# LysM domain protein (PP_0258), Pseudomonas putida

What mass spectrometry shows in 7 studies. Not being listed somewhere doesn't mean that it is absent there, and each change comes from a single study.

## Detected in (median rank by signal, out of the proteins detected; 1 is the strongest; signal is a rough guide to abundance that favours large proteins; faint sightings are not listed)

- cultured cells  rank 190 of 1800 (7 studies, 88 to 580)

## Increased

- engineered Pseudomonas putida KT2440 strain 2162 cells | fleQ deletion vs parent strain | 1.6× (n=4)
- Pseudomonas putida KT2440 wild-type strain cultures | acetate vs glucose as carbon source | 5.8× (n=3)
- Pseudomonas putida KT2440 engineered strain 2595 | 24 h vs 8 h in deepwell plates | 1.9× (n=3)
- Pseudomonas putida KT2440 engineered strain 2595 | 48 h vs 8 h in deepwell plates | 2× (n=3)
- Pseudomonas putida KT2440 engineered strain 2595 | 24 h vs 8 h in tubes | 1.7× (n=3)
- Pseudomonas putida KT2440 engineered strain 2595 | 48 h vs 8 h in tubes | 1.7× (n=3)

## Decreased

- engineered Pseudomonas putida KT2440 strain 2162 cells | gacA deletion vs parent strain | 4.4× (n=4)
- genome-reduced Pseudomonas putida KT2440 SEM1.4 cells grown on acetate minimal medium | acetate-evolved clone vs parental strain, both grown in 100 mM acetate | 12× (n=4)
- genome-reduced Pseudomonas putida KT2440 SEM1.4 cells grown on acetate minimal medium | gacA E197K and fabB L77P double mutant vs parental strain, both grown in 100 mM acetate | 26× (n=4)